Pseudomonas putida fliC, Flagellin

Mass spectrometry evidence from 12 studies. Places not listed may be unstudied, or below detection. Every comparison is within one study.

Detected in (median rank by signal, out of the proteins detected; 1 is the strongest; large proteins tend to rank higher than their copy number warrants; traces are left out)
  cultured cells	#52 of 2000 (12 studies, middle half 22 to 59)

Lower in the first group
  fleQ deletion vs parent strain — engineered Pseudomonas putida KT2440 strain 2162 cells — quantified only in parent 2162 (n=4)
  gacA deletion vs parent strain — engineered Pseudomonas putida KT2440 strain 2162 cells — 1.8x (n=4)
  isoprenol vs no isoprenol — Pseudomonas putida KT2440 strain HGL0496 cultured in M9 glucose medium — 2.6x (n=3)
  isoprenol vs no isoprenol — Pseudomonas putida KT2440 strain HGL0500 cultured in M9 glucose medium — 2.2x (n=3)
  isoprenol vs no isoprenol — Pseudomonas putida KT2440 strain HGL0638 cultured in M9 glucose medium — 2.3x (n=3)
  isoprenol vs no isoprenol — Pseudomonas putida KT2440 strain HGL0640 cultured in M9 glucose medium — 2.1x (n=3)
  evolved strain LSM1 vs parental strain JE3692, both in glucose minimal medium — cells of engineered Pseudomonas putida KT2440 strains — 270x (n=4)
  evolved strain LSM1 vs parental strain JE3692, both in high sugar mixture medium — cells of engineered Pseudomonas putida KT2440 strains — 200x (n=4)
  1 g/L isoprenol vs no isoprenol — Pseudomonas putida KT2440 carrying an empty vector — 2.6x (n=4)
  48 h vs 8 h in tubes — Pseudomonas putida KT2440 engineered strain 2595 — 1.6x (n=3)
  CRISPRi PP_0368+PP_0751+PP_0812 vs control strain — Pseudomonas putida KT2440 CRISPRi strains engineered for isoprenol production — 1.5x (n=3)
  CRISPRi PP_0812+PP_0815+PP_2136 vs control strain — Pseudomonas putida KT2440 CRISPRi strains engineered for isoprenol production — 3.5x (n=3)
  CRISPRi PP_0812+PP_2136 vs control strain — Pseudomonas putida KT2440 CRISPRi strains engineered for isoprenol production — 3.4x (n=3)
  30 mM NaF vs no NaF in PP_3125 deletion — Pseudomonas putida KT2440 cells in early exponential growth — 2.5x (n=3)
  0.2 mM NaF vs no NaF in crcB deletion — Pseudomonas putida KT2440 cells in early exponential growth — 1.9x (n=3)
  acetate vs glucose as sole carbon source — rhamnolipid-producing Pseudomonas putida JAG1 (KT2440 derivative) cells grown in M9 mineral medium — 1.8x (n=5)

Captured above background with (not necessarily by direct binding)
  PQQ6 probe vs native PQQ — Pseudomonas putida KT2440 cells labeled in situ and enriched on streptavidin — 6.4x (n=4)
  PQQ8 probe vs native PQQ — Pseudomonas putida KT2440 cells labeled in situ and enriched on streptavidin — 3x (n=4)
  PQQ2 probe vs native PQQ — Pseudomonas putida KT2440 cells labeled in situ and enriched on streptavidin — 34x (n=4)
  PQQ4 probe vs native PQQ — Pseudomonas putida KT2440 cells labeled in situ and enriched on streptavidin — 19x (n=4)